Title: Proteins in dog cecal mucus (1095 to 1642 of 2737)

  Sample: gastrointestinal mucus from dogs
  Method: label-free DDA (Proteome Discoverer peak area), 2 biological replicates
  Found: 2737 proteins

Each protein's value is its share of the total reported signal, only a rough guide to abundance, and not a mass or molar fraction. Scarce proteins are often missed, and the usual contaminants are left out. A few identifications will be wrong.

gene	description	abundance (ppm)
ANP32E	Acidic nuclear phosphoprotein 32 family member E	57
ARF6	ADP ribosylation factor 6	57
B3GNT6	Hexosyltransferase	57
J9NTK7	V-type proton ATPase subunit G	56
COPZ1	Coatomer subunit zeta	56
TJP2	Tight junction protein ZO-2	56
SLC3A2	Aamy domain-containing protein	56
PDCD6	Programmed cell death 6	56
MPI	Mannose-6-phosphate isomerase	56
SND1	Staphylococcal nuclease domain-containing protein	56
ITIH2	Inter-alpha-trypsin inhibitor heavy chain 2	56
SCCPDH	Saccharopine dehydrogenase (putative)	56
ATP6V1A	ATPase H+ transporting V1 subunit A	56
E2QUJ4	Cleavage and polyadenylation specificity factor subunit 5	56
CNPY2	Saposin B-type domain-containing protein	55
SLIRP	SRA stem-loop interacting RNA binding protein	55
GMPPB	GDP-mannose pyrophosphorylase B	55
SYPL1	Synaptophysin like 1	55
UQCRQ	Ubiquinol-cytochrome c reductase complex III subunit VII	55
CAPN2	Calpain 2	55
PSMD14	Proteasome 26S subunit, non-ATPase 14	55
LOC610164	Uncharacterized protein	55
GNPDA2	Glucosamine-6-phosphate deaminase 2	55
PSMB9	Proteasome subunit beta	55
GNAQ	Guanine nucleotide-binding protein G(q) subunit alpha	55
KIF5B	Kinesin-like protein	55
DDX39B	Spliceosome RNA helicase DDX39B	55
MTHFD1	Methylenetetrahydrofolate dehydrogenase, cyclohydrolase and formyltetrahydrofolate synthetase 1	55
SEPTIN9	Septin 9	55
PRKAR2B	Protein kinase cAMP-dependent type II regulatory subunit beta	54
MACF1	Microtubule actin crosslinking factor 1	54
HSPG2	Heparan sulfate proteoglycan 2	54
CAB39	Calcium binding protein 39	54
MMUT	Methylmalonyl-CoA mutase	54
PPP3CC	Serine/threonine-protein phosphatase	54
PPP3CB	Serine/threonine-protein phosphatase	54
PPP3CA	Serine/threonine-protein phosphatase	54
TMED4	Transmembrane p24 trafficking protein 4	54
EPRS1	Glutamyl-prolyl-tRNA synthetase	54
PSMD1	26S proteasome non-ATPase regulatory subunit 1	54
VASP	Vasodilator-stimulated phosphoprotein	54
PSMD13	Proteasome 26S subunit, non-ATPase 13	53
LUM	Lumican	53
QARS1	Glutaminyl-tRNA synthetase	53
PCCA	Propionyl-CoA carboxylase subunit alpha	53
SUCLG1	Succinate--CoA ligase	53
SELENOT	Selenoprotein T	53
LOC100855600	GLOBIN domain-containing protein	53
MPO	Myeloperoxidase	53
FGB	Fibrinogen beta chain	53
ADSS2	Adenylosuccinate synthetase	53
EPS8	Epidermal growth factor receptor pathway substrate 8	53
RHOG	Ras homolog family member G	53
CFH	Uncharacterized protein	52
RBM47	RNA-binding protein 47	52
PCMT1	Protein-L-isoaspartate (D-aspartate) O-methyltransferase	52
U2AF2	U2 snRNP auxiliary factor large subunit	52
PRMT1	Protein arginine methyltransferase 1	52
LYZ	Lysozyme	52
CP	Ceruloplasmin	52
ACSS1	Acetyl-coenzyme A synthetase	52
NPLOC4	NPL4 homolog, ubiquitin recognition factor	52
PACSIN2	Protein kinase C and casein kinase substrate in neurons 2	52
LOC491817	Uncharacterized protein	52
DNM2	Dynamin 2	52
GNS	N-acetylglucosamine-6-sulfatase	51
UPF1	UPF1 RNA helicase and ATPase	51
PPID	Peptidylprolyl isomerase D	51
PSMD7	Proteasome 26S subunit, non-ATPase 7	51
GALE	UDP-glucose 4-epimerase	51
ALDH18A1	Delta-1-pyrroline-5-carboxylate synthase	51
CASP7	Caspase 7	51
ACOT9	Acyl-CoA thioesterase 9	51
CD63	Tetraspanin	51
PPOX	Protoporphyrinogen oxidase	51
AHSA1	Activator of HSP90 ATPase activity 1	50
J9NZA6	Uncharacterized protein	50
J9PAU6	Uncharacterized protein	50
J9P1K6	RRM domain-containing protein	50
GAR1	H/ACA ribonucleoprotein complex subunit	50
SUN1	Sad1 and UNC84 domain containing 1	50
LOC612644	Cytochrome c oxidase subunit	50
HNRNPM	Heterogeneous nuclear ribonucleoprotein M	50
RPS15	Ribosomal protein S15	50
FGA	Fibrinogen alpha chain	50
ARL6IP5	PRA1 family protein	50
CPNE6	Copine 6	50
GRB2	Growth factor receptor bound protein 2	49
MYO1F	Myosin IF	49
DYNLRB1	Dynein light chain roadblock-type 1	49
GALNT12	Polypeptide N-acetylgalactosaminyltransferase	49
J9P7Y9	Uncharacterized protein	49
GOLM2	Cancer susceptibility 4	49
CPOX	Coproporphyrinogen oxidase	49
PPIH	Peptidyl-prolyl cis-trans isomerase	49
SEC31A	SEC31 homolog A, COPII coat complex component	49
NUTF2	NTF2 domain-containing protein	49
A0A5F4D5S2	Uncharacterized protein	48
NONO	Non-POU domain containing octamer binding	48
DAP3	Death associated protein 3	48
ITGA3	Integrin subunit alpha 3	48
MICU2	Mitochondrial calcium uptake 2	48
HIBADH	3-hydroxyisobutyrate dehydrogenase	48
IARS2	Isoleucyl-tRNA synthetase 2, mitochondrial	48
HRG	Histidine rich glycoprotein	48
GCG	Glucagon	48
RNASET2	Uncharacterized protein	48
CTH	Cystathionine gamma-lyase	48
PLCD1	Phosphoinositide phospholipase C	47
TIA1	TIA1 cytotoxic granule associated RNA binding protein	47
G3BP1	G3BP stress granule assembly factor 1	47
MLYCD	Malonyl-CoA decarboxylase	47
PRKACB	Protein kinase cAMP-activated catalytic subunit beta	46
UAP1	UDP-N-acetylglucosamine pyrophosphorylase 1	46
GUCY2C	Guanylate cyclase	46
CAPG	Capping actin protein, gelsolin like	46
SPTLC2	Serine palmitoyltransferase long chain base subunit 2	46
PRICKLE2	Prickle planar cell polarity protein 2	46
KHDRBS1	KH RNA binding domain containing, signal transduction associated 1	46
NDUFB5	NADH:ubiquinone oxidoreductase subunit B5	46
F11R	F11 receptor	46
DDX1	DEAD-box helicase 1	45
FUBP1	Uncharacterized protein	45
GGCT	Uncharacterized protein	45
RAB5B	RAB5B, member RAS oncogene family	45
SDHC	Succinate dehydrogenase complex subunit C	45
PREB	Prolactin regulatory element binding	45
RRAS	RAS related	45
CAPRIN1	Uncharacterized protein	45
FAM234A	Family with sequence similarity 234 member A	45
EPB41L3	Erythrocyte membrane protein band 4.1 like 3	45
PPP2R1B	Protein phosphatase 2 scaffold subunit Abeta	45
NUP210	Nucleoporin 210	44
MRPL49	Mitochondrial ribosomal protein L49	44
DHRS11	Dehydrogenase/reductase 11	44
MRPS9	Mitochondrial ribosomal protein S9	44
ALCAM	CD166 antigen	44
MPP1	55 kDa erythrocyte membrane protein	44
CANT1	Uncharacterized protein	44
CXADR	CXADR Ig-like cell adhesion molecule	44
PPP6C	Serine/threonine-protein phosphatase	44
NHLRC2	NHL repeat containing 2	44
PSMD12	Proteasome 26S subunit, non-ATPase 12	44
SPTA1	Spectrin alpha, erythrocytic 1	44
EFTUD2	Elongation factor Tu GTP binding domain containing 2	44
CASP4	Uncharacterized protein	43
FUT8	Alpha-(1,6)-fucosyltransferase	43
QSOX1	Sulfhydryl oxidase	43
PLGRKT	Plasminogen receptor with a C-terminal lysine	43
GOLM1	Golgi membrane protein 1	43
SARS1	Seryl-tRNA synthetase	43
SEPTIN8	Septin 8	43
SERPINF2	Serpin family F member 2	43
TFRC	Transferrin receptor protein 1	43
STT3A	Dolichyl-diphosphooligosaccharide--protein glycosyltransferase subunit STT3A	43
A0A5F4CDF9	Uncharacterized protein	43
BAK1	BCL2 antagonist/killer 1	43
OTUB1	OTU deubiquitinase, ubiquitin aldehyde binding 1	43
EML2	EMAP like 2	43
CACYBP	Calcyclin binding protein	43
ITGAV	Integrin subunit alpha V	42
TMX3	Thioredoxin related transmembrane protein 3	42
PNPT1	Polyribonucleotide nucleotidyltransferase 1	42
SEPTIN7	Septin 7	42
WDR61	WD repeat domain 61	41
DDX3X	DEAD-box helicase 3 X-linked	41
SLC36A1	Solute carrier family 36 member 1	41
POSTN	Periostin	41
DMAC2L	Distal membrane arm assembly complex 2 like	41
GNAO1	G protein subunit alpha o1	41
OLA1	Obg-like ATPase 1	41
VPS28	Vacuolar protein sorting-associated protein 28 homolog	41
MAGT1	Magnesium transporter 1	41
KPNA1	Importin subunit alpha	41
NARS1	Asparaginyl-tRNA synthetase	41
ADD1	Adducin 1	41
PSMD4	Proteasome 26S subunit, non-ATPase 4	40
PABPN1	Bcl-2-like protein 2	40
GSR	Glutathione-disulfide reductase	40
SAR1B	Secretion associated Ras related GTPase 1B	40
OXSR1	Oxidative stress responsive kinase 1	40
RSU1	Ras suppressor protein 1	40
RPS21	40S ribosomal protein S21	40
MRPS27	Mitochondrial ribosomal protein S27	40
DDB1	Damage specific DNA binding protein 1	40
AP1M1	AP-1 complex subunit mu-1	40
FLII	FLII actin remodeling protein	40
EPHX1	Epoxide hydrolase	40
SSBP1	Single stranded DNA binding protein 1	39
MRPL43	Mitochondrial ribosomal protein L43	39
COL14A1	Collagen type XIV alpha 1 chain	39
GALNT6	Polypeptide N-acetylgalactosaminyltransferase	39
EIF3L	Eukaryotic translation initiation factor 3 subunit L	39
LIPA	Lipase	39
PHLPP2	AP-1 complex subunit gamma	39
AP3B1	AP-3 complex subunit beta	39
YBX3	Y-box binding protein 3	38
MATR3	Uncharacterized protein	38
SPTLC1	Serine palmitoyltransferase long chain base subunit 1	38
SEC13	SEC13 homolog, nuclear pore and COPII coat complex component	38
ITGA2	Integrin subunit alpha 2	38
FBP2	Fructose-bisphosphatase 2	38
IDE	Insulin degrading enzyme	38
ERBIN	Erbb2 interacting protein	38
A0A5F4C494	MICOS complex subunit	38
SEC22B	SEC22 homolog B, vesicle trafficking protein (gene/pseudogene)	38
SNU13	Ribonucloprotein	38
CRK	CRK proto-oncogene, adaptor protein	38
SNRPD2	Small nuclear ribonucleoprotein Sm D2	38
EPS8L2	EPS8 like 2	38
FKBP5	Peptidylprolyl isomerase	38
RALY	RRM domain-containing protein	38
PTGES2	Prostaglandin E synthase 2	37
FETUB	Fetuin B	37
ACADSB	Acyl-CoA dehydrogenase short/branched chain	37
CLIC5	Chloride intracellular channel protein	37
FAM3B	Family with sequence similarity 3 member B	37
SNRPG	Small nuclear ribonucleoprotein G	37
CORO2A	Coronin	37
BAIAP2L1	BAI1 associated protein 2 like 1	37
TRPV4	GLTP domain-containing protein	37
J9P0D4	Ig-like domain-containing protein	37
KPNA6	Importin subunit alpha	37
PLEKHA6	Pleckstrin homology domain containing A6	37
PMPCB	Peptidase, mitochondrial processing beta subunit	36
A0A5F4CAA5	Uncharacterized protein	36
LACTB2	Lactamase beta 2	36
SCPEP1	Carboxypeptidase	36
GET3		36
CMPK1	UMP-CMP kinase	36
ACADL	Acyl-CoA dehydrogenase long chain	36
LACTB	Lactamase beta	36
TMPRSS15	Transmembrane serine protease 15	36
NCOA5	Nuclear receptor coactivator 5	36
EMILIN1	Elastin microfibril interfacer 1	36
ATP6V1B2	Vacuolar proton pump subunit B	36
MYLK	Myosin light chain kinase	36
ATP6V1E1	Uncharacterized protein	36
COX7A2L	Cytochrome c oxidase subunit 7A2 like	36
AGK	Acylglycerol kinase	35
FBLN5	Fibulin 5	35
LOC100855730	Uncharacterized protein	35
GPX1	Glutathione peroxidase	35
AKR1E2	Aldo-keto reductase family 1 member E2	35
GLRX3	Glutaredoxin 3	35
DLA-DQA1	Ig-like domain-containing protein	35
ISOC1	Isochorismatase domain containing 1	35
A0A5F4DKR3	Sm domain-containing protein	35
CYP20A1	Cytochrome P450 family 20 subfamily A member 1	35
OTC	Ornithine carbamoyltransferase	35
EML4	EMAP like 4	35
EIF4G1	Eukaryotic translation initiation factor 4 gamma 1	35
THOP1	Thimet oligopeptidase 1	35
PCK2	Phosphoenolpyruvate carboxykinase 2, mitochondrial	35
SUGT1	SGT1 homolog, MIS12 kinetochore complex assembly cochaperone	35
EIF3A	Eukaryotic translation initiation factor 3 subunit A	35
FAM3C	Family with sequence similarity 3 member C	35
PABPC1L	Polyadenylate-binding protein	35
PSMB6	Proteasome subunit beta	35
PPIL1	Peptidyl-prolyl cis-trans isomerase	35
LAMA3	Laminin subunit alpha 3	35
TMIGD1	Transmembrane and immunoglobulin domain containing 1	34
SEPTIN6	Septin 6	34
SEPTIN11	Septin 11	34
PSEN1	Presenilin	34
PAFAH1B3	Platelet activating factor acetylhydrolase 1b catalytic subunit 3	34
ALDH7A1	Aldehyde dehydrogenase 7 family member A1	34
CNP	2',3'-cyclic nucleotide 3' phosphodiesterase	34
GALNT2	Polypeptide N-acetylgalactosaminyltransferase	34
OXCT1	Succinyl-CoA:3-ketoacid-coenzyme A transferase	34
DBNL	Drebrin like	34
S100A8	S100 calcium binding protein A8	34
YBX1	Y-box binding protein 1	34
PSMB5	Proteasome subunit beta	34
SORL1	Sortilin related receptor 1	34
PRKAG1	Protein kinase AMP-activated non-catalytic subunit gamma 1	34
DDX5	Uncharacterized protein	34
FERMT3	Fermitin family member 3	34
DERL1	Derlin	34
PRMT5	Protein arginine N-methyltransferase 5	34
NIT2	Nitrilase family member 2	34
LSM6	LSM6 homolog, U6 small nuclear RNA and mRNA degradation associated	34
NUMA1	Nuclear mitotic apparatus protein 1	33
PEX1	Peroxisomal biogenesis factor 1	33
NADK2	NAD kinase 2, mitochondrial	33
LRBA	LPS responsive beige-like anchor protein	33
GSS	Glutathione synthetase	33
LZIC	Leucine zipper and CTNNBIP1 domain containing	33
DCTN2	Dynactin subunit 2	33
PSMD5	Uncharacterized protein	33
CD47	CD47 molecule	33
NUP133	Nucleoporin 133	33
FECH	Ferrochelatase	33
EMC2	ER membrane protein complex subunit 2	33
MSRA	Methionine sulfoxide reductase A	33
ABHD12	Abhydrolase domain containing 12	33
HDLBP	High density lipoprotein binding protein	33
J9P2T7	Uncharacterized protein	33
MRPL44	Mitochondrial ribosomal protein L44	33
AP2M1	AP-2 complex subunit mu	33
AP2A1	AP-2 complex subunit alpha	33
A0A5F4DA72	Uncharacterized protein	33
FKBP4	Peptidylprolyl isomerase	32
CYFIP1	Cytoplasmic FMR1-interacting protein	32
SORT1	Sortilin	32
TSFM	Elongation factor Ts, mitochondrial	32
TNPO3	Transportin 3	32
GAL3ST2	Galactose-3-O-sulfotransferase 2	32
OSBP	Oxysterol-binding protein	32
SEC61A1	Protein transport protein Sec61 subunit alpha isoform 1	32
TNPO1	Transportin 1	32
AGPS	Alkylglycerone-phosphate synthase	32
CRYL1	Crystallin lambda 1	32
DPM1	Dolichol-phosphate mannosyltransferase subunit 1	32
STX7	Syntaxin 7	32
PSMD8	Proteasome 26S subunit, non-ATPase 8	32
ATP6V1C1	V-type proton ATPase subunit C	32
STRBP	Spermatid perinuclear RNA binding protein	31
TMED7	GOLD domain-containing protein	31
HMGB2	High mobility group box 2	31
ATAD3A	ATPase family AAA domain containing 3A	31
RPL17-C18orf32	RPL17-C18orf32 readthrough	31
NT5DC1	5'-nucleotidase domain containing 1	31
DPYD	Dihydropyrimidine dehydrogenase	31
BCKDK	Protein-serine/threonine kinase	31
F1PSZ1	Uncharacterized protein	31
PAFAH2	Platelet-activating factor acetylhydrolase	31
PIP4K2C	Phosphatidylinositol-5-phosphate 4-kinase type 2 gamma	31
ENPP7	Ectonucleotide pyrophosphatase/phosphodiesterase 7	31
RPS6KA1	Ribosomal protein S6 kinase	31
SERPINA3	Serpin family A member 3	31
CD82	Tetraspanin	31
DDX39A	DExD-box helicase 39A	31
CPD	Carboxypeptidase D	31
MRPL47	Mitochondrial ribosomal protein L47	30
CLYBL	Citrate lyase beta like	30
CLUH	Clustered mitochondria protein homolog	30
CSNK2B	Casein kinase II subunit beta	30
RPL30	Ribosomal_L7Ae domain-containing protein	30
HSPA4L	Heat shock protein family A (Hsp70) member 4 like	30
SLC1A5	Amino acid transporter	30
NUDT4	Nudix hydrolase 4	30
SNRNP200	Small nuclear ribonucleoprotein U5 subunit 200	30
CZIB	CXXC motif containing zinc binding protein	30
SERPINB9	Serpin family B member 9	30
CAPN5	Calpain 5	30
CHCHD3	MICOS complex subunit	30
S100A12	Protein S100	30
HNRNPUL1	Heterogeneous nuclear ribonucleoprotein U like 1	30
RAB18	RAB18, member RAS oncogene family	30
CYP2J2	Cytochrome P450 family 2 subfamily J member 2	30
PPP2R1A	Protein phosphatase 2 scaffold subunit Aalpha	30
PIGS	Phosphatidylinositol glycan anchor biosynthesis class S	30
A0A5F4CWD2	Uncharacterized protein	30
STAT1	Signal transducer and activator of transcription	30
NUDC	Nuclear distribution C, dynein complex regulator	30
VARS1	Valyl-tRNA synthetase	30
PGM5	Phosphoglucomutase 5	29
DDX60	DExD/H-box helicase 60	29
CMAS	Cytidine monophosphate N-acetylneuraminic acid synthetase	29
ERMP1	Endoplasmic reticulum metallopeptidase 1	29
AP2A2	AP-2 complex subunit alpha	29
CCDC56	Coiled-coil_56 domain-containing protein	29
ILF3	Interleukin enhancer binding factor 3	29
LOC610614	Uncharacterized protein	29
ADK	Adenosine kinase	29
SPINT1	Serine peptidase inhibitor, Kunitz type 1	29
CSNK1E	Casein kinase 1 epsilon	29
ATP5F1D	ATP synthase F1 subunit delta	29
SLC2A1	Solute carrier family 2 member 1	29
ZADH2	Zinc binding alcohol dehydrogenase domain containing 2	29
TRRAP	Transformation/transcription domain associated protein	28
PDHX	Dihydrolipoamide acetyltransferase component of pyruvate dehydrogenase complex	28
PBDC1	Polysacc_synt_4 domain-containing protein	28
SLC3A1	Solute carrier family 3 member 1	28
MRPL22	Mitochondrial ribosomal protein L22	28
IVD	Isovaleryl-CoA dehydrogenase	28
RCC1	Regulator of chromosome condensation 1	28
SLC27A2	Solute carrier family 27 member 2	28
SH3BGRL2	SH3 domain binding glutamate rich protein like 2	28
LOC100685620	Alpha-1-acid glycoprotein	28
RAB6A	RAB6A, member RAS oncogene family	28
NDUFB9	NADH:ubiquinone oxidoreductase subunit B9	28
SLC44A1	Solute carrier family 44 member 1	28
RAB21	RAB21, member RAS oncogene family	28
ARL8B	ADP ribosylation factor like GTPase 8B	28
HTATIP2	HIV-1 Tat interactive protein 2	28
CSE1L	Chromosome segregation 1 like	27
TXNIP	Thioredoxin interacting protein	27
ATP11C	Phospholipid-transporting ATPase	27
PALLD	Palladin, cytoskeletal associated protein	27
SLC27A4	Solute carrier family 27 member 4	27
PRXL2A	Peroxiredoxin like 2A	27
ATP6AP1	ATPase H+ transporting accessory protein 1	27
RBM39	RNA binding motif protein 39	27
EPHX2	Epoxide hydrolase 2	27
FNTA	Farnesyltransferase, CAAX box, alpha	27
DPP3	Dipeptidyl peptidase 3	27
MYO18A	Myosin XVIIIA	27
J9P2P0	Rieske domain-containing protein	27
RCN1	Reticulocalbin 1	27
POLR2C	RNA polymerase II subunit C	27
CRYBG1	Crystallin beta-gamma domain containing 1	27
PCYOX1	Prenylcysteine oxidase 1	27
CYP3A26	Uncharacterized protein	27
EHD1	EH domain containing 1	27
CCDC47	Coiled-coil domain containing 47	26
MCTS1	Malignant T-cell-amplified sequence	26
HINT1	HIT domain-containing protein	26
MAIP1	Matrix AAA peptidase interacting protein 1	26
MRPL11	Mitochondrial ribosomal protein L11	26
CCAR2	Cell cycle and apoptosis regulator 2	26
NDUFB2	NADH:ubiquinone oxidoreductase subunit B2	26
SLC37A4	MFS domain-containing protein	26
MARK3	Microtubule affinity regulating kinase 3	26
NRAS	Uncharacterized protein	26
HRAS	Uncharacterized protein	26
YARS1	Tyrosine--tRNA ligase	26
MICAL1	Microtubule associated monooxygenase, calponin and LIM domain containing 1	26
TM9SF1	Transmembrane 9 superfamily member	26
BAG1	BCL2 associated athanogene 1	26
ABHD11	Abhydrolase domain containing 11	26
COX15	Cytochrome c oxidase assembly homolog COX15	26
AKR1B1	Uncharacterized protein	26
TAF15	TATA-box binding protein associated factor 15	26
ST14	Suppression of tumorigenicity 14	26
PSMC5	Proteasome 26S subunit, ATPase 5	26
SMDT1	Single-pass membrane protein with aspartate rich tail 1	26
G6PD	Glucose-6-phosphate 1-dehydrogenase	26
RBM8A	RNA-binding protein 8A	26
SNRPB	Small nuclear ribonucleoprotein-associated protein	25
MRPL39	Mitochondrial ribosomal protein L39	25
VPS26B	VPS26, retromer complex component B	25
RHEB	Ras homolog, mTORC1 binding	25
PSMD2	26S proteasome non-ATPase regulatory subunit 2	25
LARP1	La ribonucleoprotein domain family member 1	25
TMEM33	Transmembrane protein 33	25
ACAD8	Acyl-CoA dehydrogenase family member 8	25
ACOT6	Acyl-CoA thioesterase 6	25
DHX15	DEAH-box helicase 15	25
SEC11A	Signal peptidase complex catalytic subunit SEC11	25
SAR1A	Secretion associated Ras related GTPase 1A	25
NOP58	NOP58 ribonucleoprotein	25
ESYT2	Extended synaptotagmin 2	25
CD38	CD38 molecule	25
CLRN3	Clarin 3	25
CSNK1A1	Casein kinase 1 alpha 1	25
TOLLIP	Toll interacting protein	25
LSM7	Sm domain-containing protein	25
HEPH	Hephaestin	25
MAGOHB	Uncharacterized protein	25
A0A5F4CVK3	PNP_UDP_1 domain-containing protein	25
NMNAT1	Nicotinamide-nucleotide adenylyltransferase	24
PPM1G	Protein phosphatase, Mg2+/Mn2+ dependent 1G	24
SH3GL2	SH3 domain containing GRB2 like 2, endophilin A1	24
MRPL2	Mitochondrial ribosomal protein L2	24
ABCB1	ATP binding cassette subfamily B member 1	24
ITPR3	Inositol 1,4,5-trisphosphate receptor type 3	24
PUF60	Poly(U) binding splicing factor 60	24
RUVBL1	RuvB-like helicase	24
SNRPA1	Small nuclear ribonucleoprotein polypeptide A'	24
APPL1	Adaptor protein, phosphotyrosine interacting with PH domain and leucine zipper 1	24
BUB3	BUB3 mitotic checkpoint protein	24
LMAN1	Lectin, mannose binding 1	24
NID1	Nidogen 1	24
SERPINA5	Serpin family A member 5	24
FBL	Fibrillarin	24
BAX	BCL2 associated X, apoptosis regulator	24
VAT1	Vesicle amine transport 1	24
A0A5F4BTM1	Ig-like domain-containing protein	24
FUS	FUS RNA binding protein	24
AIF1	Allograft inflammatory factor 1	24
HSD11B2	Hydroxysteroid 11-beta dehydrogenase 2	24
DNM1L	Dynamin 1 like	24
TARDBP	TAR DNA binding protein	24
SERPINB8	Serpin family B member 8	24
PRPF8	Pre-mRNA processing factor 8	24
RTRAF	Uncharacterized protein	24
MRPL15	Mitochondrial ribosomal protein L15	24
PGM3	Phosphoglucomutase 3	23
CFB	Uncharacterized protein	23
CRYZL1	PKS_ER domain-containing protein	23
EIF3E	Eukaryotic translation initiation factor 3 subunit E	23
HPRT1	Hypoxanthine phosphoribosyltransferase	23
MRPL4	Mitochondrial ribosomal protein L4	23
UBE2L6	Ubiquitin conjugating enzyme E2 L6	23
GSTM3	Glutathione S-transferase	23
RFK	Riboflavin kinase	23
GRHPR	Glyoxylate and hydroxypyruvate reductase	23
IMPA2	Inositol-1-monophosphatase	23
ACP1	Acid phosphatase 1	23
STAT3	Signal transducer and activator of transcription	23
SRPRB	SRP receptor subunit beta	23
RBP4	Retinol binding protein 4	23
RCC2	Regulator of chromosome condensation 2	23
MRPL41	Mitochondrial ribosomal protein L41	23
VPS29	Vacuolar protein sorting-associated protein 29	23
PPP4C	Serine/threonine-protein phosphatase	23
PFDN2	Prefoldin subunit 2	22
AARS1	Alanyl-tRNA synthetase	22
NUCB1	Nucleobindin 1	22
M6PR	Mannose-6-phosphate receptor, cation dependent	22
OPA1	OPA1 mitochondrial dynamin like GTPase	22
NDRG3	NDRG family member 3	22
TIAL1	TIA1 cytotoxic granule associated RNA binding protein like 1	22
MYO5B	Myosin VB	22
NFKB1	Nuclear factor NF-kappa-B p105 subunit	22
NAP1L1	Nucleosome assembly protein 1 like 1	22
RAB23	RAB23, member RAS oncogene family	22
LMNB2	Lamin B2	22
LDHD	Lactate dehydrogenase D	22
SEC23IP	SEC23 interacting protein	22
ADAP1	ArfGAP with dual PH domains 1	22
LONP1	Lon protease homolog, mitochondrial	22
BTF3L4	Transcription factor BTF3	22
FSCN1	Fascin actin-bundling protein 1	22
UBE2K	Ubiquitin conjugating enzyme E2 K	22
CALB1	Calbindin 1	22
PTCD3	Pentatricopeptide repeat domain 3	22
HPCAL1	Hippocalcin like 1	22
NIT1	Nitrilase 1	22
PPP2R5D	Serine/threonine-protein phosphatase 2A 56 kDa regulatory subunit	21
GPHN	Molybdopterin molybdenumtransferase	21
DENND2D	DENN domain containing 2D	21
CAST	Calpastatin	21
NSFL1C	NSFL1 cofactor	21
TRA2A	Transformer 2 alpha homolog	21
PRKAA1	Non-specific serine/threonine protein kinase	21
CISD2	CDGSH iron sulfur domain 2	21
ADD3	Adducin 3	21
CHMP4C	Charged multivesicular body protein 4C	21
RPL35A	Ribosomal protein L35a	21
LOC100856570	Trifunctional purine biosynthetic protein adenosine-3	21
MRPL37	Mitochondrial ribosomal protein L37	21
PLPP1	Phospholipid phosphatase 1	21
EMP1	Epithelial membrane protein 1	21
PRPF19	Pre-mRNA processing factor 19	21
FKBP2	Peptidylprolyl isomerase	21
USO1	USO1 vesicle transport factor	21
PLG	Plasminogen	21
SKP1	S-phase kinase associated protein 1	21
BRK1	BRICK1 subunit of SCAR/WAVE actin nucleating complex	21
NUCB2	Nucleobindin 2	21
TRPM4	Transient receptor potential cation channel subfamily M member 4	21
SNX2	Sorting nexin 2	21
DLA-79	Ig-like domain-containing protein	21
DBT	Dihydrolipoamide acetyltransferase component of pyruvate dehydrogenase complex	21
SERPING1	Serpin family G member 1	21